Title: Pcyox1 (Prenylcysteine oxidase 1) in Mus musculus [Q9CQF9] (entries 1 to 224 of 448)

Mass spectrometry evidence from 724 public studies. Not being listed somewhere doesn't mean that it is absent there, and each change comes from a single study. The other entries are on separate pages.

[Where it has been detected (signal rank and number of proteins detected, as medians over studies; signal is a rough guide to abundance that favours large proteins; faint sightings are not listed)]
- blood myeloid cells | rank 220 of 6000 (1 study)
- liver-recruited macrophages | rank 200 of 4600 (1 study)
- lymph node fibroblastic reticular cells | rank 240 of 2800 (1 study)
- cortical cultures (Mus musculus with Human alphaherpesvirus 1) | rank 300 of 4100 (1 study)
- lung fibroblasts | rank 400 of 7100 (1 study)
- spinal cord stem cell cultures | rank 360 of 4900 (1 study)
- cortical cultures | rank 350 of 4200 (1 study)
- gonadal white adipose tissue | rank 190 of 1000 (1 study)
- alveolar macrophages | rank 400 of 4000 (1 study)
- pulmonary artery smooth muscle cells | rank 300 of 2200 (1 study)
- splenic red pulp macrophages | rank 530 of 6400 (1 study)
- superior mesenteric artery | rank 400 of 2400 (1 study)
- dorsal root ganglion macrophages | rank 340 of 1900 (1 study)
- brown adipose tissue | rank 540 of 4300 (11 studies, middle half 500 to 750)
- gonadal white adipocytes | rank 740 of 7600 (1 study)
- pancreatic epithelial cells | rank 620 of 5400 (1 study)
- epididymal white adipose tissue | rank 610 of 4800 (5 studies, 460 to 780)
- EpH4 cells | rank 370 of 1800 (1 study)
- sperm | rank 580 of 4200 (3 studies, 450 to 590)
- blood plasma | rank 260 of 800 (12 studies, middle half 220 to 290)
- primary hepatocytes | rank 640 of 4900 (2 studies, 610 to 660)
- gastric epithelial cells | rank 620 of 4400 (1 study)
- primary neurons | rank 910 of 9200 (1 study)
- dorsal root ganglion | rank 900 of 7900 (3 studies, 430 to 920)
- astrocytes | rank 850 of 6800 (2 studies, 630 to 1100)
- thoracic aorta | rank 690 of 4400 (2 studies, 520 to 860)
- forebrain excitatory neurons | rank 720 of 4700 (1 study)
- peritoneal macrophages | rank 880 of 6800 (1 study)
- cortico-hippocampal neurons | rank 660 of 3800 (1 study)
- preosteoclasts | rank 810 of 5600 (1 study)
- cultured microglia | rank 920 of 7000 (1 study)
- Y1 cells | rank 650 of 3400 (1 study)
- nucleus accumbens | rank 670 of 3400 (2 studies, 580 to 760)
- Hoxb8-derived macrophages | rank 820 of 5100 (2 studies, 740 to 900)
- blood serum | rank 330 of 840 (3 studies, 220 to 340)
- cortical neurons (Mus musculus with West Nile virus) | rank 810 of 4800 (1 study)
- aortic root | rank 580 of 2400 (1 study)
- hippocampal neurons | rank 1000 of 7300 (2 studies, 800 to 1200)
- podocytes | rank 870 of 5500 (2 studies, 810 to 930)
- stomach | rank 1000 of 7700 (3 studies, 1000 to 1300)
- subcutaneous white adipose tissue | rank 930 of 6100 (3 studies, 920 to 1200)
- granulosa cells | rank 680 of 3200 (1 study)
- ovary | rank 1000 of 6900 (2 studies, 520 to 1500)
- NCU10K cells | rank 730 of 3600 (1 study)
- pancreas | rank 850 of 4800 (4 studies, 530 to 990)
- cortical astrocytes | rank 760 of 3900 (2 studies, 700 to 830)
- reprogrammed hepatocytes | rank 780 of 3800 (1 study)
- gonadal adipose tissue | rank 1000 of 6400 (1 study)
- liver endothelial cells | rank 810 of 4100 (1 study)
- colon epithelial cells | rank 860 of 4700 (5 studies, 840 to 2500)
- spinal cord macrophages | rank 1200 of 8400 (1 study)
- pancreatic islets | rank 960 of 5700 (6 studies, 700 to 1800)
- rectus femoris muscle | rank 660 of 2700 (1 study)
- adipose tissue | rank 1000 of 6500 (1 study)
- synovial fluid | rank 580 of 2000 (1 study)
- brain endothelial cells | rank 800 of 3700 (6 studies, 500 to 1700)
- brainstem | rank 930 of 5000 (2 studies, 550 to 1300)
- hepatocytes | rank 840 of 3900 (5 studies, 590 to 1000)
- mesangial cells | rank 800 of 3500 (1 study)
- inhibitory forebrain neurons | rank 830 of 3800 (1 study)
- ascites | rank 520 of 1500 (2 studies, 310 to 740)
- iKras PDAC cells | rank 980 of 5100 (1 study)
- cardiomyocytes | rank 870 of 3900 (2 studies, 720 to 1000)
- N9 microglia | rank 1100 of 6300 (1 study)
- paw skin | rank 1200 of 6900 (2 studies)
- alveolar type 2 cells | rank 860 of 3700 (1 study)
- glomeruli | rank 1400 of 9700 (1 study)
- bone marrow inflammatory monocytes | rank 1200 of 6700 (1 study)
- mixed forebrain culture | rank 850 of 3300 (1 study)
- cortical thymic epithelial cells | rank 810 of 2900 (1 study)
- microglia | rank 1200 of 6000 (9 studies, middle half 900 to 1300)
- pericytes | rank 1100 of 5000 (1 study)
- liver sinusoidal endothelial cells | rank 1200 of 6500 (1 study)
- GT1-7 cells | rank 960 of 3700 (1 study)
- thalamus | rank 1100 of 5200 (2 studies, 660 to 1600)
- calvarial osteoblasts | rank 1100 of 4800 (1 study)
- bone marrow | rank 1300 of 6200 (3 studies, 830 to 2000)
- macrophages | rank 1200 of 5500 (2 studies)
- liver | rank 1100 of 4800 (87 studies, middle half 930 to 1400)
- C2C12 myotubes | rank 990 of 3700 (4 studies, 340 to 1200)
- nucleus pulposus | rank 1100 of 4300 (1 study)
- intestinal epithelial cells | rank 1400 of 7300 (1 study)
- kidney glomerulus | rank 1600 of 8800 (1 study)
- skeletal muscle fibers | rank 720 of 1800 (1 study)
- medial forebrain bundle | rank 640 of 1500 (1 study)
- cancer-associated fibroblasts | rank 1300 of 5500 (1 study)
- retinal progenitor cells | rank 1200 of 4700 (1 study)
- cerebrospinal fluid | rank 750 of 1900 (5 studies, 490 to 1400)
- fibroblasts | rank 1400 of 6400 (2 studies, 760 to 2000)
- visceral adipose tissue | rank 1400 of 6300 (2 studies, 360 to 2400)
- hepatoma cells | rank 1600 of 8600 (1 study)
- suprachiasmatic nucleus | rank 680 of 1500 (1 study)
- lung | rank 1300 of 5700 (19 studies, middle half 950 to 1800)
- Hoxb8-derived neutrophils | rank 1100 of 3900 (1 study)
- corpus callosum | rank 1300 of 5100 (2 studies, 1200 to 1300)
- cultured hippocampal neurons | rank 1200 of 4400 (1 study)
- bEnd.3 cells | rank 1300 of 5300 (2 studies, 1200 to 1400)
- extensor digitorum longus muscle | rank 1000 of 3400 (2 studies)
- heart infarct border zone | rank 960 of 2900 (1 study)
- hypothalamus | rank 1400 of 6000 (7 studies, 940 to 2000)
- cortical neurons | rank 1300 of 5200 (8 studies, middle half 960 to 1600)
- NIH-3T3 cells | rank 1300 of 5300 (6 studies, 800 to 3100)
- muscle stem cells | rank 1400 of 5900 (2 studies, 1000 to 1800)
- forepaw | rank 1100 of 3500 (1 study)
- forebrain | rank 1600 of 7600 (1 study)
- ventral mesencephalon | rank 710 of 1500 (1 study)
- small cell lung cancer cells | rank 1400 of 5700 (1 study)
- KP-1 cells | rank 1100 of 3600 (1 study)
- lung neutrophils | rank 1200 of 4000 (2 studies, 670 to 1700)
- bone marrow-derived dendritic cells (Mus musculus with Murine coronavirus) | rank 940 of 2600 (1 study)
- intestinal organoids | rank 1400 of 5300 (2 studies, 1300 to 1400)
- lineage-negative bone marrow cells | rank 1200 of 4000 (1 study)
- spleen | rank 1500 of 6300 (12 studies, middle half 1400 to 1900)
- right atrium | rank 1400 of 5500 (2 studies, 960 to 1800)
- back skin | rank 1100 of 3600 (1 study)
- subcutaneous adipose tissue | rank 1500 of 6200 (2 studies, 380 to 2600)
- sciatic nerve | rank 1500 of 6400 (5 studies, 300 to 2000)
- cerebral cortex | rank 1300 of 4800 (14 studies, middle half 1200 to 1600)
- left atrium | rank 1400 of 5300 (2 studies, 930 to 1800)
- skin fibroblasts | rank 1400 of 5400 (1 study)
- bone marrow-derived macrophages | rank 1100 of 3600 (13 studies, middle half 1000 to 1300)
- gastrocnemius muscle | rank 1100 of 3400 (5 studies, 680 to 1700)
- colon (Mus musculus with Citrobacter rodentium) | rank 1300 of 4700 (1 study)
- tenocytes | rank 1500 of 6200 (1 study)
- MII oocytes | rank 1400 of 5200 (3 studies, 1000 to 2100)
- tibialis anterior muscle | rank 860 of 2000 (3 studies, 660 to 1100)
- bone marrow monocytes | rank 1300 of 4100 (1 study)
- lens | rank 1100 of 3100 (2 studies, 930 to 1200)
- 3T3-L1 adipocytes | rank 1100 of 3000 (1 study)
- kidney | rank 1400 of 5100 (26 studies, middle half 1100 to 1600)
- caudate putamen | rank 760 of 1500 (1 study)
- quadriceps muscle | rank 1300 of 4200 (2 studies, 1100 to 1500)
- diaphragm | rank 1600 of 6100 (1 study)
- MIN6 cells | rank 1500 of 5600 (2 studies, 760 to 2300)
- aorta | rank 1200 of 3600 (5 studies, 780 to 1300)
- cortex | rank 1300 of 4200 (3 studies, 1100 to 1400)
- medial prefrontal cortex | rank 990 of 2400 (1 study)
- neural stem cells | rank 1200 of 3700 (4 studies, 340 to 2600)
- LM3 cells | rank 1600 of 5800 (1 study)
- striatum | rank 1500 of 5200 (6 studies, 1100 to 3000)
- MH22a cells | rank 1600 of 6300 (1 study)
- B16 cells | rank 1500 of 5600 (1 study)
- middle cerebral artery | rank 680 of 1100 (1 study)
- neural retina | rank 1600 of 6200 (2 studies, 1500 to 1800)
- C2C12 cells | rank 1600 of 6100 (2 studies, 1400 to 1900)
- brain | rank 1500 of 5000 (42 studies, middle half 1200 to 1800)
- hippocampus | rank 1400 of 4400 (37 studies, middle half 1200 to 1700)
- CGR8 cells | rank 1600 of 6000 (1 study)
- glomerular endothelial cells | rank 1300 of 4000 (1 study)
- proximal colon | rank 1600 of 5900 (1 study)
- skin | rank 1100 of 2600 (4 studies, 920 to 1400)
- 2-cell embryo | rank 910 of 1800 (2 studies, 840 to 990)
- cerebral microvessels | rank 1000 of 2300 (1 study)
- thymus | rank 1900 of 7800 (3 studies, 1600 to 3100)
- olfactory bulb | rank 1100 of 2800 (1 study)
- mIMCD-3 cells | rank 1500 of 5100 (2 studies, 1500 to 1600)
- J774A.1 cells | rank 1600 of 5900 (1 study)
- lacrimal gland | rank 820 of 1500 (1 study)
- dentate gyrus | rank 1500 of 4700 (1 study)
- osteoclasts | rank 1300 of 3400 (1 study)
- muscle | rank 1300 of 3500 (2 studies, 1200 to 1300)
- aortic arch | rank 890 of 1700 (1 study)
- embryonic fibroblasts | rank 1500 of 5000 (25 studies, middle half 850 to 2200)
- γδT17 cells | rank 1700 of 6100 (1 study)
- small intestine epithelium | rank 1400 of 4200 (2 studies, 1200 to 1700)
- colon epithelium (Mus musculus with Citrobacter rodentium) | rank 1800 of 6300 (1 study)
- distal colon | rank 1700 of 6000 (1 study)
- oocytes | rank 1400 of 3600 (4 studies, 1000 to 2400)
- primary myoblasts | rank 1600 of 5000 (2 studies, 1600 to 1700)
- 4-cell embryo | rank 1000 of 2000 (3 studies, 940 to 2000)
- skeletal muscle | rank 1400 of 3500 (14 studies, middle half 1100 to 1800)
- oocytes and preimplantation embryos | rank 1200 of 2600 (1 study)
- bone marrow-derived dendritic cells | rank 1300 of 2900 (2 studies, 810 to 1700)
- retina | rank 1500 of 3800 (12 studies, middle half 1300 to 1600)
- AML cells | rank 1800 of 5600 (1 study)
- hippocampal CA pyramidal cell layer | rank 1500 of 3800 (1 study)
- late 2-cell embryo | rank 1700 of 5200 (2 studies, 1100 to 2300)
- spinal cord | rank 1400 of 3400 (4 studies, 1100 to 2200)
- pancreatic cancer organoids | rank 1700 of 5100 (1 study)
- soleus muscle | rank 1600 of 4500 (6 studies, 930 to 2100)
- IMG microglial cells | rank 2100 of 7700 (2 studies, 1900 to 2300)
- prostate | rank 1300 of 3100 (2 studies, 1200 to 1400)
- frontal cortex | rank 1600 of 4200 (1 study)
- heart | rank 1500 of 4000 (28 studies, middle half 1400 to 2000)
- embryo head | rank 2100 of 7400 (1 study)
- prefrontal cortex | rank 1800 of 5600 (4 studies, 960 to 2600)
- anterior presomitic mesoderm | rank 2100 of 7500 (1 study)
- mini-oocytes | rank 1900 of 6000 (1 study)
- pancreatic cancer cells | rank 2100 of 7100 (1 study)
- tendon | rank 1300 of 3000 (2 studies, 1200 to 1400)
- blood progenitor cells | rank 2200 of 8300 (1 study)
- large intestine | rank 2100 of 7300 (1 study)
- ileum | rank 1900 of 6100 (1 study)
- ML-1 cells | rank 2100 of 7000 (1 study)
- KPK cells | rank 1500 of 3700 (1 study)
- bone marrow-derived macrophages (Mus musculus with Mycobacterium avium) | rank 1200 of 2100 (1 study)
- heart left ventricle | rank 1700 of 4600 (4 studies, 800 to 2000)
- peritoneal exudate cells | rank 1700 of 4700 (1 study)
- late 1-cell embryo | rank 1800 of 5200 (2 studies, 1300 to 2400)
- spermatogonia | rank 2200 of 7300 (1 study)
- full-grown oocytes | rank 1600 of 3800 (2 studies, 1300 to 1800)
- NSC-34 cells | rank 2000 of 6300 (1 study)
- monocytic MDSCs | rank 1100 of 1900 (1 study)
- cardiac endothelial cells | rank 1200 of 2100 (1 study)
- spermatocytes | rank 2200 of 7000 (1 study)
- bone marrow neutrophils | rank 1700 of 4000 (3 studies, 930 to 1700)
- posterior presomitic mesoderm | rank 2200 of 7400 (1 study)
- 8-cell embryo | rank 1600 of 3900 (2 studies, 1100 to 2200)
- cerebellum | rank 1800 of 4500 (8 studies, middle half 1500 to 2000)
- cardiac outflow tract | rank 2100 of 6200 (1 study)
- somites | rank 2300 of 7500 (1 study)
- 1-cell embryo | rank 1200 of 2000 (2 studies, 1100 to 1300)
- kidney (Mus musculus with Mouse kidney parvovirus) | rank 1200 of 2100 (1 study)
- cecum | rank 1700 of 4200 (1 study)
- hippocampal slice culture | rank 1100 of 1800 (1 study)
- jejunum | rank 2000 of 5400 (3 studies, 500 to 2300)
- Hepa 1-6 cells | rank 2100 of 6100 (2 studies, 1700 to 2600)
- hematopoietic progenitor cells | rank 2200 of 6600 (1 study)
- dentate gyrus granule cell layer | rank 1700 of 3700 (1 study)
- embryonic cerebral cortex | rank 2200 of 6200 (2 studies, 2000 to 2400)
- lung tumor | rank 2000 of 5000 (2 studies, 1900 to 2000)
- testis | rank 2000 of 5200 (9 studies, middle half 1200 to 2100)
- calvaria | rank 1900 of 4600 (1 study)
- flexor digitorum brevis muscle | rank 1200 of 1700 (1 study)